## rhd, Mitochondrial peroxiredoxin PRX1, Neurospora crassa

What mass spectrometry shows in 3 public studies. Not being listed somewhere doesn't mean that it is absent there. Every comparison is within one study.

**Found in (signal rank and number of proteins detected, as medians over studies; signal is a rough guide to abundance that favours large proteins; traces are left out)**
  conidia: no. 250 of 3600 (1 study)
  mycelium: no. 270 of 3600 (1 study)
  cultured cells: no. 300 of 3200 (2 studies, 55 to 550)